Proteome of untreated human embryonic stem cell-derived skeletal muscle myotubes (GENEA016) (1 to 291 of 4083)

Human embryonic stem cells of the GENEA016 line were taken through a stepwise monolayer protocol into skeletal muscle cells. The protocol moves through an induction stage with a WNT activator and a TGF-beta receptor (ALK5) inhibitor, then a myoblast expansion stage with growth factors. It ends in a myotube medium containing insulin, oncostatin, necrosulfonamide and ascorbic acid. These untreated myotubes were kept in that medium for a further 96 hours before whole-cell lysis.

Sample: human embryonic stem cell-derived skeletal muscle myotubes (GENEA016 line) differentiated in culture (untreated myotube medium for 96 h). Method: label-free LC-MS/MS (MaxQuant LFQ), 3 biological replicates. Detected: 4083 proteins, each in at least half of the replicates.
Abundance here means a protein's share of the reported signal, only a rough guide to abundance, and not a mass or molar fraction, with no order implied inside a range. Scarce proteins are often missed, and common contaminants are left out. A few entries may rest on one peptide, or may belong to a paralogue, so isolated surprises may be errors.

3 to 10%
Actin, alpha cardiac muscle 1 (ACTC1) [P68032].

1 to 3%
Elongation factor 1-alpha 1 (EEF1A1/EEF1A1P5) [P68104]; Filamin-C (FLNC) [Q14315]; Glyceraldehyde-3-phosphate dehydrogenase (GAPDH/GAPDHS) [P04406]; Histone H2A type 2-C (H2AC20/H2AC18/H2AC14/…) [Q16777]; Myosin-3 (MYH3/MYH7B) [P11055]; Pyruvate kinase PKM (PKM/PKLR) [P14618]; Tubulin alpha-1A chain (TUBA1A) [Q71U36]; Tubulin beta-6 chain (TUBB6) [Q9BUF5]; Vimentin (VIM/PRPH) [P08670].

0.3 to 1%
Actin, cytoplasmic 2 (ACTG1) [P63261]; Fructose-bisphosphate aldolase A (ALDOA/ALDOB) [P04075]; Annexin A2 (ANXA2/ANXA2P2) [P07355]; Annexin A5 (ANXA5) [P08758]; Annexin A6 (ANXA6) [P08133]; ATP synthase F(1) complex subunit alpha, mitochondrial (ATP5F1A) [P25705]; ATP synthase F(1) complex subunit beta, mitochondrial (ATP5F1B) [P06576]; Calreticulin (CALR) [P27797]; Clathrin heavy chain 1 (CLTC/CLTCL1) [Q00610]; Desmin (DES/NEFM/NEFH) [P17661]; Cytoplasmic dynein 1 heavy chain 1 (DYNC1H1) [Q14204]; Elongation factor 2 (EEF2) [P13639]; Alpha-enolase (ENO1) [P06733]; Filamin-A (FLNA) [P21333]; Neutral alpha-glucosidase AB (GANAB) [Q14697]; Glucose-6-phosphate isomerase (GPI) [P06744]; Histone H2B type 1-M (H2BC14/H2BC15/H2BC9/…) [Q99879].
Histone H4 (H4C1) [P62805]; Endoplasmin (HSP90B1/HSP90B2P) [P14625]; Heat shock cognate 71 kDa protein (HSPA8) [P11142]; Heat shock protein beta-1 (HSPB1) [P04792]; 60 kDa heat shock protein, mitochondrial (HSPD1) [P10809]; L-lactate dehydrogenase A chain (LDHA) [P00338]; L-lactate dehydrogenase B chain (LDHB/LDHAL6A) [P07195]; Galectin-1 (LGALS1) [P09382]; Galectin-3 (LGALS3) [P17931]; Macrophage migration inhibitory factor (MIF) [P14174]; Myosin-9 (MYH9) [P35579]; Protein disulfide-isomerase (P4HB) [P07237]; Protein disulfide-isomerase A3 (PDIA3) [P30101]; Profilin-1 (PFN1) [P07737]; Phosphoglycerate mutase 1 (PGAM1/PGAM4) [P18669]; Phosphoglycerate kinase 1 (PGK1/PGK2) [P00558]; Plectin (PLEC) [Q15149].
Peptidyl-prolyl cis-trans isomerase B (PPIB) [P23284]; Peroxiredoxin-6 (PRDX6) [P30041]; Serpin H1 (SERPINH1) [P50454]; ADP/ATP translocase 2 (SLC25A5) [P05141]; Transforming growth factor-beta-induced protein ig-h3 (TGFBI) [Q15582]; Tenascin (TNC) [P24821]; Triosephosphate isomerase (TPI1) [P60174]; Titin (TTN) [Q8WZ42]; Tubulin beta chain (TUBB/TUBB8B) [P07437]; Tubulin beta-2A chain (TUBB2A) [Q13885]; Non-selective voltage-gated ion channel VDAC1 (VDAC1) [P21796].

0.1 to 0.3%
Alpha-actinin-1 (ACTN1) [P12814]; Alpha-actinin-2 (ACTN2) [P35609]; Neuroblast differentiation-associated protein AHNAK (AHNAK) [Q09666]; Aldehyde dehydrogenase X, mitochondrial (ALDH1B1) [P30837]; Bifunctional purine biosynthesis protein ATIC (ATIC) [P31939]; ATP synthase peripheral stalk subunit OSCP, mitochondrial (ATP5PO) [P48047]; Calnexin (CANX/CLGN) [P27824]; T-complex protein 1 subunit beta (CCT2) [P78371]; T-complex protein 1 subunit theta (CCT8) [P50990]; Cofilin-1 (CFL1) [P23528]; Chloride intracellular channel protein 1 (CLIC1) [O00299]; Chloride intracellular channel protein 4 (CLIC4/CLIC5/CLIC2/…) [Q9Y696]; Collagen alpha-1(VI) chain (COL6A1) [P12109]; Citrate synthase, mitochondrial (CS) [O75390]; Cathepsin B (CTSB) [P07858]; Cathepsin D (CTSD) [P07339]; NADH-cytochrome b5 reductase 1 (CYB5R1) [Q9UHQ9]; NADH-cytochrome b5 reductase 3 (CYB5R3) [P00387]; Spliceosome RNA helicase DDX39B (DDX39B) [Q13838]; ATP-dependent RNA helicase A (DHX9) [Q08211]; Elongation factor 1-delta (EEF1D) [P29692]; Elongation factor 1-gamma (EEF1G) [P26641]; Eukaryotic initiation factor 4A-I (EIF4A1) [P60842]; Eukaryotic translation initiation factor 5A-1 (EIF5A/EIF5A2/EIF5AL1) [P63241]; ERO1-like protein alpha (ERO1A) [Q96HE7]; Ezrin (EZR) [P15311].
Fatty acid synthase (FASN) [P49327]; Filamin-B (FLNB) [O75369]; Fibronectin (FN1) [P02751]; Glycine--tRNA ligase (GARS1) [P41250]; Gelsolin (GSN) [P06396]; Glutathione S-transferase P (GSTP1) [P09211]; Glycogen [starch] synthase, muscle (GYS1) [P13807]; Histone H3.1 (H3C1/H3-4/H3-5) [P68431]; Trifunctional enzyme subunit alpha, mitochondrial (HADHA) [P40939]; Trifunctional enzyme subunit beta, mitochondrial (HADHB) [P55084]; Heterogeneous nuclear ribonucleoproteins A2/B1 (HNRNPA2B1) [P22626]; Heterogeneous nuclear ribonucleoproteins C1/C2 (HNRNPC) [P07910]; Heterogeneous nuclear ribonucleoprotein D0 (HNRNPD) [Q14103]; Heterogeneous nuclear ribonucleoprotein K (HNRNPK) [P61978]; Heterogeneous nuclear ribonucleoprotein M (HNRNPM) [P52272]; Heterogeneous nuclear ribonucleoprotein U (HNRNPU) [Q00839]; Heat shock protein HSP 90-alpha (HSP90AA1/HSP90AA2P/HSP90AA4P) [P07900]; Heat shock protein HSP 90-beta (HSP90AB1/HSP90AB3P/HSP90AB4P) [P08238]; Endoplasmic reticulum chaperone BiP (HSPA5) [P11021]; 10 kDa heat shock protein, mitochondrial (HSPE1) [P61604]; Serine protease HTRA1 (HTRA1) [Q92743]; Isocitrate dehydrogenase [NADP], mitochondrial (IDH2) [P48735]; Ras GTPase-activating-like protein IQGAP1 (IQGAP1) [P46940]; Kelch-like protein 41 (KLHL41) [O60662]; Lysosome-associated membrane glycoprotein 1 (LAMP1) [P11279]; Prelamin-A/C (LMNA) [P02545].
Leucine-rich PPR motif-containing protein, mitochondrial (LRPPRC) [P42704]; Malate dehydrogenase, mitochondrial (MDH2) [P40926]; Major vault protein (MVP) [Q14764]; Nestin (NES) [P48681]; Nucleoside diphosphate kinase B (NME2/NME2P1) [P22392]; Puromycin-sensitive aminopeptidase (NPEPPS/NPEPPSL1) [P55786]; Nucleophosmin (NPM1) [P06748]; Polyadenylate-binding protein 1 (PABPC1/PABPC3/PABPC1L) [P11940]; Poly(rC)-binding protein 1 (PCBP1) [Q15365]; Prohibitin-2 (PHB2) [Q99623]; Procollagen-lysine,2-oxoglutarate 5-dioxygenase 1 (PLOD1) [Q02809]; Peptidyl-prolyl cis-trans isomerase A (PPIA/PPIAL4F/PPIAL4C/…) [P62937]; Peroxiredoxin-1 (PRDX1) [Q06830]; DNA-dependent protein kinase catalytic subunit (PRKDC) [P78527]; 26S proteasome non-ATPase regulatory subunit 2 (PSMD2) [Q13200]; Small ribosomal subunit protein RACK1 (RACK1) [P63244]; GTP-binding nuclear protein Ran (RAN) [P62826]; Large ribosomal subunit protein eL13 (RPL13) [P26373]; Large ribosomal subunit protein eL21 (RPL21) [P46778]; Large ribosomal subunit protein eL24 (RPL24) [P83731]; Large ribosomal subunit protein uL3 (RPL3/RPL3L) [P39023]; Large ribosomal subunit protein uL4 (RPL4) [P36578]; Large ribosomal subunit protein eL6 (RPL6) [Q02878]; Large ribosomal subunit protein eL8 (RPL7A) [P62424]; Large ribosomal subunit protein uL10 (RPLP0/RPLP0P6) [P05388]; Large ribosomal subunit protein P2 (RPLP2) [P05387].
Small ribosomal subunit protein uS15 (RPS13) [P62277]; Small ribosomal subunit protein uS8 (RPS15A) [P62244]; Small ribosomal subunit protein eS17 (RPS17) [P08708]; Small ribosomal subunit protein uS13 (RPS18) [P62269]; Small ribosomal subunit protein eS1 (RPS3A) [P61247]; Small ribosomal subunit protein eS4, X isoform (RPS4X/RPS4Y2/RPS4Y1) [P62701]; Small ribosomal subunit protein uS2 (RPSA) [P08865]; Solute carrier family 25 member 3 (SLC25A3) [Q00325]; Spectrin alpha chain, non-erythrocytic 1 (SPTAN1) [Q13813]; Spectrin beta chain, non-erythrocytic 1 (SPTBN1) [Q01082]; Transgelin-2 (TAGLN2/TAGLN3) [P37802]; Transferrin receptor protein 1 (TFRC) [P02786]; Talin-1 (TLN1) [Q9Y490]; Tropomyosin beta chain (TPM2) [P07951]; Tubulin alpha-1B chain (TUBA1B/TUBA4B) [P68363]; Tubulin beta-3 chain (TUBB3) [Q13509]; Thioredoxin (TXN) [P10599]; Ubiquitin-like modifier-activating enzyme 1 (UBA1) [P22314]; Synaptic vesicle membrane protein VAT-1 homolog (VAT1) [Q99536]; Vinculin (VCL) [P18206]; Transitional endoplasmic reticulum ATPase (VCP) [P55072]; Non-selective voltage-gated ion channel VDAC2 (VDAC2) [P45880]; WD repeat-containing protein 1 (WDR1) [O75083]; 14-3-3 protein zeta/delta (YWHAZ) [P63104].

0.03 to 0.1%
Acetyl-CoA acetyltransferase, mitochondrial (ACAT1) [P24752]; ATP-citrate synthase (ACLY) [P53396]; Adenylate kinase isoenzyme 1 (AK1) [P00568]; Annexin A1 (ANXA1) [P04083]; Actin-related protein 2/3 complex subunit 3 (ARPC3) [O15145]; Aspartyl/asparaginyl beta-hydroxylase (ASPH) [Q12797]; ATP synthase F(1) complex subunit gamma, mitochondrial (ATP5F1C) [P36542]; V-type proton ATPase catalytic subunit A (ATP6V1A) [P38606]; Calpain-2 catalytic subunit (CAPN2) [P17655]; T-complex protein 1 subunit gamma (CCT3) [P49368]; T-complex protein 1 subunit delta (CCT4) [P50991]; T-complex protein 1 subunit epsilon (CCT5) [P48643]; Creatine kinase B-type (CKB) [P12277]; Creatine kinase M-type (CKM) [P06732]; Coatomer subunit alpha (COPA) [P53621]; Cartilage-associated protein (CRTAP) [O75718]; Cystatin-B (CSTB) [P04080]; Dolichyl-diphosphooligosaccharide--protein glycosyltransferase 48 kDa subunit (DDOST) [P39656]; ATP-dependent RNA helicase DDX3X (DDX3X/DDX3Y) [O00571]; Dynamin-2 (DNM2) [P50570]; Dihydropyrimidinase-related protein 2 (DPYSL2) [Q16555]; Dysferlin (DYSF) [O75923]; EH domain-containing protein 1 (EHD1/EHD3) [Q9H4M9]; Eukaryotic translation initiation factor 3 subunit A (EIF3A) [Q14152].
Bifunctional glutamate/proline--tRNA ligase (EPRS1) [P07814]; Extended synaptotagmin-1 (ESYT1) [Q9BSJ8]; Glucose-6-phosphate 1-dehydrogenase (G6PD) [P11413]; Stalled ribosome sensor GCN1 (GCN1) [Q92616]; Rab GDP dissociation inhibitor beta (GDI2) [P50395]; Lactoylglutathione lyase (GLO1) [Q04760]; Glutamate dehydrogenase 1, mitochondrial (GLUD1/GLUD2) [P00367]; Aspartate aminotransferase, mitochondrial (GOT2) [P00505]; Glutathione S-transferase omega-1 (GSTO1) [P78417]; Histone H1.4 (H1-4/H1-6) [P10412]; Histone H2B type 2-E (H2BC21/H2BC3/H2BC17/…) [Q16778]; Beta-hexosaminidase subunit beta (HEXB) [P07686]; Adenosine 5'-monophosphoramidase HINT1 (HINT1) [P49773]; Hexokinase-1 (HK1/HKDC1/HK3) [P19367]; Heterogeneous nuclear ribonucleoprotein A0 (HNRNPA0) [Q13151]; Heterogeneous nuclear ribonucleoprotein A1 (HNRNPA1/HNRNPA1L2) [P09651]; Heterogeneous nuclear ribonucleoprotein L (HNRNPL) [P14866]; 3-hydroxyacyl-CoA dehydrogenase type-2 (HSD17B10) [Q99714]; Hypoxia up-regulated protein 1 (HYOU1) [Q9Y4L1]; Isoleucine--tRNA ligase, cytoplasmic (IARS1) [P41252]; Insulin-like growth factor 2 mRNA-binding protein 1 (IGF2BP1) [Q9NZI8]; Importin subunit beta-1 (KPNB1) [Q14974]; Keratin, type II cytoskeletal 8 (KRT8/KRT84) [P05787]; Cytosol aminopeptidase (LAP3) [P28838].
Prolow-density lipoprotein receptor-related protein 1 (LRP1) [Q07954]; Leucine-rich repeat-containing protein 59 (LRRC59) [Q96AG4]; Microtubule-actin cross-linking factor 1, isoforms 1/2/3/4/5 (MACF1) [Q9UPN3]; Core histone macro-H2A.1 (MACROH2A1) [O75367]; Matrin-3 (MATR3) [P43243]; Neprilysin (MME) [P08473]; Myosin-binding protein H (MYBPH) [Q13203]; Myosin-7 (MYH7/MYH16) [P12883]; Myoferlin (MYOF) [Q9NZM1]; Nicotinamide phosphoribosyltransferase (NAMPT) [P43490]; Protein NDRG1 (NDRG1) [Q92597]; Nicotinamide N-methyltransferase (NNMT) [P40261]; 5'-nucleotidase (NT5E) [P21589]; Parkinson disease protein 7 (PARK7) [Q99497]; Poly(rC)-binding protein 2 (PCBP2) [Q15366]; Protein disulfide-isomerase A4 (PDIA4) [P13667]; Protein disulfide-isomerase A6 (PDIA6) [Q15084]; 6-phosphogluconate dehydrogenase, decarboxylating (PGD) [P52209]; Perilipin-3 (PLIN3) [O60664]; Procollagen-lysine,2-oxoglutarate 5-dioxygenase 2 (PLOD2) [O00469]; Multifunctional procollagen lysine hydroxylase and glycosyltransferase LH3 (PLOD3) [O60568]; Plastin-3 (PLS3) [P13797]; Prosaposin (PSAP) [P07602]; Phosphoserine aminotransferase (PSAT1) [Q9Y617].
Proteasome subunit alpha type-1 (PSMA1) [P25786]; 26S proteasome regulatory subunit 6B (PSMC4) [P43686]; 26S proteasome non-ATPase regulatory subunit 7 (PSMD7) [P51665]; Proteasome activator complex subunit 1 (PSME1) [Q06323]; Polypyrimidine tract-binding protein 1 (PTBP1) [P26599]; Glutamine--tRNA ligase (QARS1) [P47897]; Nicotinate-nucleotide pyrophosphorylase [carboxylating] (QPRT) [Q15274]; Ras-related protein Rab-7a (RAB7A) [P51149]; Large ribosomal subunit protein uL16 (RPL10/RPL10L) [P27635]; Large ribosomal subunit protein uL1 (RPL10A) [P62906]; Large ribosomal subunit protein uL11 (RPL12) [P30050]; Large ribosomal subunit protein eL14 (RPL14) [P50914]; Large ribosomal subunit protein eL15 (RPL15) [P61313]; Large ribosomal subunit protein uL22 (RPL17) [P18621]; Large ribosomal subunit protein eL20 (RPL18A) [Q02543]; Large ribosomal subunit protein eL19 (RPL19) [P84098]; Large ribosomal subunit protein uL24 (RPL26) [P61254]; Large ribosomal subunit protein eL27 (RPL27) [P61353]; Large ribosomal subunit protein uL15 (RPL27A) [P46776]; Large ribosomal subunit protein eL28 (RPL28) [P46779]; Large ribosomal subunit protein eL31 (RPL31) [P62899]; Large ribosomal subunit protein eL33 (RPL35A) [P18077]; Large ribosomal subunit protein uL30 (RPL7) [P18124]; Large ribosomal subunit protein uL2 (RPL8) [P62917].
Large ribosomal subunit protein P1 (RPLP1) [P05386]; Dolichyl-diphosphooligosaccharide--protein glycosyltransferase subunit 1 (RPN1) [P04843]; Small ribosomal subunit protein eS10 (RPS10/RPS10P5) [P46783]; Small ribosomal subunit protein uS9 (RPS16) [P62249]; Small ribosomal subunit protein eS19 (RPS19) [P39019]; Small ribosomal subunit protein uS12 (RPS23) [P62266]; Small ribosomal subunit protein uS14 (RPS29) [P62273]; Small ribosomal subunit protein uS3 (RPS3) [P23396]; Ribosomal protein S6 kinase alpha-3 (RPS6KA3/MAST4) [P51812]; Small ribosomal subunit protein eS7 (RPS7) [P62081]; Small ribosomal subunit protein uS4 (RPS9) [P46781]; Protein S100-A10 (S100A10) [P60903]; Sterol carrier protein 2 (SCP2) [P22307]; SERPINE1 mRNA-binding protein 1 (SERBP1) [Q8NC51]; Plasminogen activator inhibitor 2 (SERPINB2) [P05120]; Serpin B6 (SERPINB6) [P35237]; Splicing factor, proline- and glutamine-rich (SFPQ) [P23246]; Serine hydroxymethyltransferase, mitochondrial (SHMT2) [P34897]; Mitochondrial adenyl nucleotide antiporter SLC25A24 (SLC25A24) [Q6NUK1]; Staphylococcal nuclease domain-containing protein 1 (SND1) [Q7KZF4]; Serine/arginine-rich splicing factor 3 (SRSF3) [P84103]; Stress-induced-phosphoprotein 1 (STIP1) [P31948]; Heterogeneous nuclear ribonucleoprotein Q (SYNCRIP) [O60506]; Thy-1 membrane glycoprotein (THY1) [P04216].
Transketolase (TKT) [P29401]; Troponin T, fast skeletal muscle (TNNT3) [P45378]; Tripeptidyl-peptidase 1 (TPP1) [O14773]; Thioredoxin domain-containing protein 5 (TXNDC5) [Q8NBS9]; Polyubiquitin-B (UBB/UBC) [P0CG47]; Ubiquitin carboxyl-terminal hydrolase isozyme L1 (UCHL1) [P09936]; Cytochrome b-c1 complex subunit 2, mitochondrial (UQCRC2) [P22695]; Ubiquitin carboxyl-terminal hydrolase 14 (USP14) [P54578]; Ubiquitin carboxyl-terminal hydrolase 9X (USP9X/USP9Y) [Q93008]; Vacuolar protein sorting-associated protein 35 (VPS35) [Q96QK1]; Tryptophan--tRNA ligase, cytoplasmic (WARS1) [P23381]; Xin actin-binding repeat-containing protein 1 (XIRP1) [Q702N8]; X-ray repair cross-complementing protein 5 (XRCC5) [P13010]; X-ray repair cross-complementing protein 6 (XRCC6) [P12956].

Values are each protein's share of the total measured signal, not absolute amounts. Cardiac alpha-actin, embryonic myosin heavy chain (MYH3), desmin, filamin-C and titin rank high, as expected of immature, fetal-like myotubes. Glycolytic enzymes are also prominent. Abundant ER chaperones and matrix proteins such as SERPINH1, TGFBI and tenascin suggest that unfused, fibroblast-like cells are present alongside the myotubes.